Protein content of Candidatus Pelagibacter ubique HTCC1062 cultures grown in natural seawater medium (rows 1–236 of 473)

Candidatus Pelagibacter ubique, the SAR11 alphaproteobacterium, is often the most abundant microbe in ocean surface waters and has one of the smallest genomes of any free-living heterotroph. Here, strain HTCC1062 was grown in filtered, autoclaved coastal seawater with added pyruvate, glucose, nutrients and vitamins. The material comes from an iron limitation experiment in which some cultures were given the iron-chelating siderophore ferrichrome alone and others got ferrichrome plus excess iron. The cells of these cultures are pooled here into one description of what the organism contains.

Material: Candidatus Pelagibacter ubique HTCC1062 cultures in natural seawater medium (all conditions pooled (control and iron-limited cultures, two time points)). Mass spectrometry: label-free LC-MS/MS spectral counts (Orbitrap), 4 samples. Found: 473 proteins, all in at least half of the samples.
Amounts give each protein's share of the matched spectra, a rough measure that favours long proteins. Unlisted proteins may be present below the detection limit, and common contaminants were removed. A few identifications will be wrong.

ABC transporter (gi (YP_266366.1): 7.9%; spermidine/putrescine-binding periplasmic protein (gi (YP_266744.1): 6.3%; porin (gi (YP_265784.1): 6%; sugar ABC transporter substrate-binding protein (gi (YP_266190.1): 5.1%; Leu/Ile/Val-binding protein (gi (YP_266078.1): 2.8%; TRAP dicarboxylate transporter - DctP subunit (mannitol/chloroaromatic compounds) (gi (YP_265690.1): 2.7%; cold shock DNA-binding domain-containing protein (gi (YP_266682.1): 2.5%; iron-uptake ABC transport system periplasmic iron-binding protein (gi (YP_266646.1): 2.3%.
taurine transport system periplasmic protein (gi (YP_266228.1): 2%; molecular chaperone GroEL (gi (YP_265587.1): 1.9%; substrate-binding region of ABC-type glycine betaine transport system (gi (YP_266709.1): 1.5%; 50S ribosomal protein L31 (gi (YP_266531.1): 1.4%; chaperone protein (gi (YP_265793.1): 1.4%; hypothetical protein SAR11_1346 (gi (YP_266753.1): 1.3%; non-specific DNA-binding protein HBsu (gi (YP_266237.1): 1.3%; cyclohexadienyl dehydratase (gi (YP_266477.1): 1.2%.
molecular chaperone GroES (gi (YP_265586.1): 1.2%; ATP synthase F0F1 subunit beta (gi (YP_265654.1): 1.1%; elongation factor Tu (gi (YP_266537.1): 1%; glycine cleavage H-protein (gi (YP_266090.1): 0.85%; integral membrane proteinase (gi (YP_265436.1): 0.84%; hypothetical protein SAR11_0864 (gi (YP_266283.1): 0.77%; peptidyl-prolyl isomerase (gi (YP_266399.2): 0.77%; transcription termination factor Rho (gi (YP_265773.1): 0.75%.
Leu/Ile/Val-binding protein precursor (gi (YP_266768.1): 0.75%; hypothetical protein SAR11_0797 (gi (YP_266218.1): 0.72%; hypothetical protein SAR11_0793 (gi (YP_266214.1): 0.69%; transcription termination factor (gi (YP_265812.1): 0.69%; glutamine synthetase (gi (YP_266169.1): 0.64%; heat shock protein a (gi (YP_265605.1): 0.64%; DNA-directed RNA polymerase subunit beta' (gi (YP_266529.1): 0.59%; DNA-directed RNA polymerase (gi (YP_266530.1): 0.58%.
glycine dehydrogenase (gi (YP_266091.1): 0.56%; ATP synthase F0F1 subunit alpha (gi (YP_265656.1): 0.56%; rhodanese-related sulfurtransferase (gi (YP_265596.1): 0.51%; trigger factor (gi (YP_266297.1): 0.48%; 30S ribosomal protein S16 (gi (YP_265680.1): 0.48%; rubrerythrin (gi (YP_265823.1): 0.48%; tricarboxylic transport protein TctC (gi (YP_266614.1): 0.47%; metalloprotease FtsH (gi (YP_266025.1): 0.46%.
D-galactarate dehydratase/Altronate (gi (YP_266263.1): 0.44%; galactarate dehydratase (gi (YP_266262.1): 0.43%; ABC transporter substrate-binding protein (gi (YP_265695.1): 0.42%; DNA-directed RNA polymerase subunit omega (gi (YP_266605.1): 0.4%; TRAP-type extracellular solute-binding protein (gi (YP_266698.1): 0.4%; 50S ribosomal protein L2 (gi (YP_266521.1): 0.38%; sulfoacetaldehyde acetyltransferase (gi (YP_266264.1): 0.38%; nucleoside diphosphate kinase (gi (YP_266139.1): 0.37%.
thioredoxin (gi (YP_265909.1): 0.37%; DNA-directed RNA polymerase subunit alpha (gi (YP_266501.1): 0.37%; polynucleotide phosphorylase (gi (YP_265816.1): 0.37%; acetaldehyde dehydrogenase II (gi (YP_266177.1): 0.37%; transcription antitermination protein NusG (gi (YP_266535.1): 0.36%; periplasmic serine protease DO-like (gi (YP_265433.1): 0.35%; 30S ribosomal protein S7 (gi (YP_266527.1): 0.34%; malate dehydrogenase (gi (YP_265664.1): 0.34%.
acyl carrier protein (gi (YP_266130.1): 0.33%; malate synthase G (gi (YP_265935.1): 0.32%; 30S ribosomal protein S1 (gi (YP_265917.1): 0.31%; heat shock protein GrpE (gi (YP_265794.2): 0.3%; translation elongation factor EF-G (gi (YP_266526.1): 0.29%; spermidine/putrescine transport ATP-binding protein pota (gi (YP_266745.1): 0.28%; glycine cleavage system protein T (gi (YP_266673.1): 0.28%; hypothetical protein SAR11_0660 (gi (YP_266083.1): 0.27%.
glutaredoxin (gi (YP_266771.1): 0.27%; 2-hydroxyhepta-2,4-diene-1,7-dioate isomerase (gi (YP_266197.1): 0.26%; ABC transporter (gi (YP_266620.1): 0.26%; 30S ribosomal protein S4 (gi (YP_266552.1): 0.25%; response regulator (gi (YP_265628.1): 0.25%; ribosomal 5S rRNA E-loop binding protein Ctc/L25/TL5 (gi (YP_265522.1): 0.25%; 50S ribosomal protein L11 (gi (YP_266534.1): 0.24%; hypothetical protein SAR11_0036 (gi (YP_265464.1): 0.24%.
methylmalonate-semialdehyde dehydrogenase (gi (YP_265665.1): 0.24%; ATP-dependent protease ATP-binding subunit HslU (gi (YP_265760.1): 0.24%; transcription elongation factor (gi (YP_265530.1): 0.23%; 30S ribosomal protein S10 (gi (YP_266525.1): 0.23%; type II secretion PilQ (gi (YP_265488.1): 0.23%; 2-oxoglutarate dehydrogenase E2 (gi (YP_265660.1): 0.23%; protein translation elongation factor Ts (EF-Ts) (gi (YP_266324.1): 0.23%; FAD-dependent thymidylate synthase (gi (YP_265438.1): 0.23%.
acetyl-CoA carboxylase biotin carboxyl carrier protein (gi (YP_266149.1): 0.23%; 50S ribosomal protein L4 (gi (YP_266523.1): 0.22%; glycine cleavage system protein T2 (gi (YP_266089.1): 0.22%; OmpA family protein (gi (YP_266022.1): 0.21%; outer membrane protein TolC (gi (YP_266063.1): 0.21%; adenylyl-sulfate reductase chain B (gi (YP_266256.1): 0.21%; hypothetical protein SAR11_0599 (gi (YP_266023.1): 0.21%; dihydroxy-acid dehydratase (gi (YP_266195.1): 0.2%.
ATP-dependent Clp protease proteolytic subunit (gi (YP_266298.1): 0.2%; ring-cleaving dioxygenase (gi (YP_266212.1): 0.2%; 3-oxoacyl-ACP synthase (gi (YP_265820.1): 0.2%; adenylylsulfate reductase subunit alpha (gi (YP_266257.1): 0.2%; pyruvate dehydrogenase (lipoamide) e1 component (gi (YP_265854.1): 0.2%; ATP synthase F1 subunit epsilon (gi (YP_265653.1): 0.19%; S-adenosylmethionine synthetase (gi (YP_265811.1): 0.19%; lipoprotein precursor (gi (YP_265463.1): 0.19%.
dehydrogenase (gi (YP_265699.1): 0.18%; beta alanine--pyruvate transaminase (gi (YP_266229.1): 0.18%; succinate dehydrogenase flavoprotein subunit (gi (YP_265667.1): 0.18%; 30S ribosomal protein S8 (gi (YP_266510.1): 0.18%; peroxisomal membrane protein a (pmp20) (gi (YP_265554.1): 0.18%; hypothetical protein SAR11_0423 (gi (YP_265848.1): 0.18%; integral membrane proteinase (gi (YP_265435.1): 0.17%; ketol-acid reductoisomerase (gi (YP_265429.2): 0.17%.
3-isopropylmalate dehydrogenase (gi (YP_265675.1): 0.17%; heavy metal transport/detoxification protein (gi (YP_265479.1): 0.17%; ribosome recycling factor (gi (YP_266325.1): 0.17%; thioredoxin reductase (gi (YP_265504.1): 0.17%; cold shock protein (gi (YP_265902.1): 0.17%; hypothetical protein SAR11_0520 (gi (YP_265945.1): 0.16%; glutamate synthase large subunit-like protein (gi (YP_266716.1): 0.16%; SMC family chromosome segregation protein (gi (YP_265541.1): 0.16%.
adenylosuccinate synthetase (gi (YP_266029.1): 0.16%; ATP synthase F0F1 subunit gamma (gi (YP_265655.1): 0.16%; aconitate hydratase (gi (YP_266732.1): 0.16%; alanine dehydrogenase (gi (YP_266230.1): 0.15%; chaperone protein (gi (YP_265792.1): 0.15%; hypothetical protein SAR11_0661 (gi (YP_266084.1): 0.15%; glutamine amidotransferase-like protein (gi (YP_266714.1): 0.15%; BolA-like protein (gi (YP_266549.1): 0.15%.
glycine betaine/l-proline transport ATP-binding protein (gi (YP_266705.1): 0.15%; oxidoreductase (gi (YP_266196.1): 0.15%; 2,3,4,5-tetrahydropyridine-2,6-carboxylate N-succinyltransferase (gi (YP_265888.1): 0.15%; pilin (gi (YP_265482.1): 0.15%; 50S ribosomal protein L1 (gi (YP_266533.1): 0.15%; malic enzyme (gi (YP_265799.2): 0.15%; cytochrome b6-f complex iron-sulfur subunit (gi (YP_265527.1): 0.15%; LivG-like protein (gi (YP_266081.1): 0.14%.
30S ribosomal protein S19 (gi (YP_266520.1): 0.14%; ferric uptake regulation protein (gi (YP_265806.1): 0.14%; 50S ribosomal protein L5 (gi (YP_266512.1): 0.13%; 50S ribosomal protein L9 (gi (YP_266125.1): 0.13%; glycine hydroxymethyltransferase (gi (YP_266458.1): 0.13%; succinate-semialdehyde dehydrogenase (NAD(P)) (gi (YP_266187.1): 0.13%; protein translation initiation factor 2 (gi (YP_265813.1): 0.13%; H+-transporting two-sector ATPase (subunit b') (gi (YP_265545.1): 0.13%.
ribonucleotide reductase subunit alpha (gi (YP_266145.1): 0.13%; alanine dehydrogenase (gi (YP_265998.1): 0.13%; 3-hydroxyisobutyrate dehydrogenase (gi (YP_266607.1): 0.12%; spermine/spermidine synthase (gi (YP_266621.1): 0.12%; hypothetical protein SAR11_0039 (gi (YP_265467.1): 0.12%; 30S ribosomal protein S5 (gi (YP_266507.1): 0.12%; 30S ribosomal protein S2 (gi (YP_266323.1): 0.12%; dihydrolipoamide S-acetyltransferase (gi (YP_265855.1): 0.12%.
50S ribosomal protein L21 (gi (YP_265644.1): 0.11%; protein that suppresses inhibitory activity of CsrA (gi (YP_265595.1): 0.11%; GlnT-like protein (gi (YP_266713.1): 0.11%; hypothetical protein SAR11_0673 (gi (YP_266095.1): 0.11%; alpha-isopropylmalate synthase (gi (YP_266554.1): 0.11%; leucyl aminopeptidase (gi (YP_266138.1): 0.11%; globin family protein (gi (YP_266627.1): 0.1%; hypothetical protein SAR11_0914 (gi (YP_266330.1): 0.1%.
general L-amino acid transport ATP-binding protein (gi (YP_266369.1): 0.1%; hypothetical protein SAR11_0401 (gi (YP_265825.1): 0.1%; 50S ribosomal protein L13 (gi (YP_266439.1): 0.1%; sugar ABC transporter (gi (YP_266193.1): 0.1%; ribose-phosphate pyrophosphokinase (gi (YP_265521.1): 0.1%; SSF family Na(+)/solute symporter (gi (YP_265742.1): 0.1%; S-adenosyl-L-homocysteine hydrolase (gi (YP_265622.1): 0.1%; type 4 fimbrial biogenesis protein PilP (gi (YP_265489.1): 0.098%.
2-methylcitrate dehydratase (gi (YP_266561.1): 0.098%; dihydrodipicolinate synthase (gi (YP_266471.1): 0.097%; FeS assembly ATPase SufC (gi (YP_266162.1): 0.096%; enoyl-ACP reductase (gi (YP_265819.1): 0.095%; NADH dehydrogenase I subunit C (gi (YP_266303.1): 0.094%; 50S ribosomal protein L17 (gi (YP_266500.1): 0.094%; hypothetical protein SAR11_0979 (gi (YP_266391.1): 0.093%; 30S ribosomal protein S18 (gi (YP_266126.1): 0.093%.
hypothetical protein SAR11_0579 (gi (YP_266003.2): 0.092%; NH(3)-dependent NAD+ synthetase NadE (gi (YP_266556.1): 0.092%; 30S ribosomal protein S17 (gi (YP_266515.1): 0.091%; short chain dehydrogenase (gi (YP_265728.2): 0.09%; 2-dehydro-3-deoxyphosphooctonate aldolase (gi (YP_266557.1): 0.09%; hypothetical protein SAR11_0838 (gi (YP_266258.1): 0.09%; 50S ribosomal protein L19 (gi (YP_265678.1): 0.089%; aldo/keto reductase (gi (YP_265716.1): 0.089%.
dihydrolipoyl dehydrogenase (gi (YP_265659.1): 0.089%; zinc-binding alcohol dehydrogenase (gi (YP_266652.1): 0.088%; 50S ribosomal protein L15 (gi (YP_266506.1): 0.087%; IMP dehydrogenase (gi (YP_266072.1): 0.087%; sulfate transporter/antisigma-factor antagonist STAS (gi (YP_265483.1): 0.087%; 2-dehydro-3-deoxyphosphooctonate aldolase (gi (YP_266354.1): 0.085%; short chain dehydrogenase (gi (YP_266188.1): 0.084%; citrate synthase (gi (YP_266563.1): 0.084%.
pyruvate phosphate dikinase (gi (YP_266042.1): 0.084%; 50S ribosomal protein L27 (gi (YP_265645.1): 0.083%; 50S ribosomal protein L3 (gi (YP_266524.1): 0.083%; hypothetical protein SAR11_0765 (gi (YP_266186.1): 0.083%; cell division protein FtsZ (gi (YP_265460.1): 0.081%; DNA topoisomerase subunit B (gi (YP_265871.1): 0.081%; pirin (gi (YP_265569.1): 0.079%; isocitrate dehydrogenase (gi (YP_266067.1): 0.079%.
endoribonuclease L-PSP (gi (YP_266493.1): 0.079%; fructose-bisphosphate aldolase (gi (YP_266008.1): 0.079%; iron-containing alcohol dehydrogenase (gi (YP_266695.1): 0.077%; fumarylacetoacetate hydrolase family protein (gi (YP_266200.1): 0.077%; 50S ribosomal protein L32 (gi (YP_266447.1): 0.076%; type II secretion PilT (gi (YP_265501.1): 0.076%; aldehyde dehydrogenase (gi (YP_266736.1): 0.076%; biotin carboxylase (gi (YP_266148.1): 0.075%.
glutamyl-tRNA(Gln) amidotransferase subunit A (gi (YP_266485.1): 0.075%; translocation protein TolB (gi (YP_266021.1): 0.075%; 30S ribosomal protein S12 (gi (YP_266528.1): 0.075%; aspartate transaminase (gi (YP_265507.1): 0.074%; 50S ribosomal protein L33 (gi (YP_266443.1): 0.073%; type II secretion system PilB (gi (YP_265487.1): 0.073%; hypothetical protein SAR11_0508 (gi (YP_265933.1): 0.073%; 50S ribosomal protein L31 (gi (YP_266004.1): 0.072%.
formate-tetrahydrofolate ligase (gi (YP_266693.1): 0.072%; hypothetical protein SAR11_1500 (gi (YP_003858679.1): 0.072%; NAD dependent epimerase/dehydratase protein (gi (YP_265505.1): 0.072%, seen in 3 of 4; hypothetical protein SAR11_0185 (gi (YP_265609.1): 0.071%; Glu-tRNAGln amidotransferase C subunit (gi (YP_266486.1): 0.07%; NAD(P) transhydrogenase subunit beta (gi (YP_266000.1): 0.07%; GTP-binding protein (gi (YP_265590.1): 0.069%; hypothetical protein SAR11_1155 (gi (YP_266562.1): 0.069%.
translation initiation factor IF-1 (gi (YP_265901.1): 0.066%; 30S ribosomal protein S21 (gi (YP_266002.1): 0.065%; 30S ribosomal protein S9 (gi (YP_266438.1): 0.062%; sarcosine oxidase subunit alpha (gi (YP_266475.1): 0.062%; dihydroorotase (gi (YP_266046.1): 0.062%; phosphoribosylformylglycinamidine synthase I (gi (YP_266547.1): 0.061%; rod shape-determining protein MreB (gi (YP_266780.1): 0.061%; 50S ribosomal protein L6 (gi (YP_266509.1): 0.061%, seen in 3 of 4.
recA protein (gi (YP_266064.2): 0.061%; ribonuclease E/G (gi (YP_266153.1): 0.059%; branched-chain amino acid ABC transporter ATP-binding protein (gi (YP_266764.2): 0.059%; 30S ribosomal protein S6 (gi (YP_266127.1): 0.059%; electron transfer flavoprotein subunit beta (gi (YP_266660.1): 0.059%; hypothetical protein SAR11_0794 (gi (YP_266215.2): 0.059%; hypothetical protein SAR11_0676 (gi (YP_266098.1): 0.059%; deoxyuridine 5'-triphosphate nucleotidohydrolase (gi (YP_265828.2): 0.059%.
GTP cyclohydrolase I (gi (YP_266653.1): 0.058%; ATP-dependent protease ATP-binding subunit ClpX (gi (YP_266299.1): 0.056%; 50S ribosomal protein L23 (gi (YP_266522.1): 0.054%; glutaredoxin (gi (YP_266550.1): 0.054%.

Periplasmic substrate-binding proteins of ABC and TRAP transporters, for branched-chain amino acids, spermidine/putrescine, sugars, taurine, glycine betaine and dicarboxylates, together with a porin, dominate the top of the list. This fits the organism's known reliance on high-affinity nutrient uptake. The periplasmic iron-binding protein SfuC and a cold shock domain protein also rank highly; both rise under iron limitation, so their prominence may partly reflect the iron-limited cultures in the pool. Values are each protein's share of the total protein signal, not absolute amounts.